HVO_0400 – DUF5611 domain protein in Haloferax volcanii

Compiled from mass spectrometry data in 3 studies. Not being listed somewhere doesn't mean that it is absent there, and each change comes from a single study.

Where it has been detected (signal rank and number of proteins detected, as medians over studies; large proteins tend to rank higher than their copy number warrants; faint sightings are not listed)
  cultured cells — no. 160 of 2100 (2 studies, 83 to 240)

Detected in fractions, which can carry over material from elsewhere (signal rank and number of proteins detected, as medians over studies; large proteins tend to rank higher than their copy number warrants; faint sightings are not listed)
  cultured cells, membranes — no. 400 of 2200 (1 study)
  cultured cells, soluble fraction — no. 540 of 2200 (1 study)